== GNAI3 G protein subunit alpha i3 in Sus scrofa ==

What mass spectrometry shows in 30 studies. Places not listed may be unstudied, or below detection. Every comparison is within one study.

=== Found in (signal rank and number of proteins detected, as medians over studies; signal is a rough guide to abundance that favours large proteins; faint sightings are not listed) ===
lung  no. 500 of 4600 (1 study)
cecum  no. 730 of 3500 (1 study)
pancreatic ductal organoids  no. 1100 of 8300 (1 study)
liver  no. 990 of 5600 (1 study)
pancreas  no. 1100 of 6500 (2 studies, 790 to 1500)
artery  no. 680 of 2100 (1 study)
bladder urothelium  no. 340 of 490 (1 study)
oocytes  no. 640 of 1700 (1 study)
pituitary gland  no. 1300 of 6400 (1 study)
longissimus dorsi muscle  no. 1100 of 5100 (1 study)
lung  no. 1100 of 4200 (2 studies, 680 to 1500)
distal colon  no. 970 of 3200 (1 study)
stomach pylorus  no. 1000 of 3000 (1 study)
peripheral blood mononuclear cells  no. 980 of 2800 (1 study)
glomerulus  no. 700 of 1400 (1 study)
caudate nucleus  no. 1500 of 5100 (1 study)
anterior pituitary cells  no. 1700 of 6400 (1 study)
breast  no. 1000 of 2200 (1 study)
small intestine submucosa  no. 890 of 1300 (1 study)
duodenum  no. 1500 of 3500 (1 study)
airway leukocytes  no. 1300 of 2400 (1 study)
proximal colon  no. 1500 of 3500 (1 study)
granulosa cells  no. 1700 of 4300 (1 study)
stomach fundus  no. 1400 of 2400 (1 study)
kidney  no. 1600 of 3300 (1 study)
cerebral cortex  no. 2000 of 4600 (1 study)
endometrium  no. 2200 of 5100 (1 study)
lung lower lobe  no. 1800 of 3200 (1 study)
lung upper lobe  no. 1700 of 2900 (1 study)
heart left ventricle  no. 2200 of 3500 (1 study)
left atrium  no. 3000 of 5200 (1 study)
right ventricle  no. 3400 of 5000 (1 study)

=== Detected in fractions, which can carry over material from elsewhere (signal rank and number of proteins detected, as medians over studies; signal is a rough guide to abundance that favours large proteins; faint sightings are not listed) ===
gastric parietal cells, tubulovesicles  no. 61 of 2400 (1 study)
gastric parietal cells, stimulation-associated vesicles  no. 74 of 2400 (1 study)
seminal plasma, extracellular vesicles  no. 190 of 1700 (3 studies, 35 to 250)
liver, microsomes  no. 370 of 1800 (1 study)
artery, decellularized extracellular matrix  no. 590 of 2400 (1 study)

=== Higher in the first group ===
240 days vs 60 days of age — backfat of Ningxiang barrow pigs — 1.3× (n=3)
360 days vs 60 days of age — backfat of Ningxiang barrow pigs — 1.3× (n=3)

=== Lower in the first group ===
6 months vs 0 months old, large-body Lijiang pigs — longissimus dorsi muscle of large-body Lijiang pigs — 2.6× (n=3)
6 months vs 0 months old, small-body Lijiang pigs — longissimus dorsi muscle of small-body Lijiang pigs — 1.9× (n=3)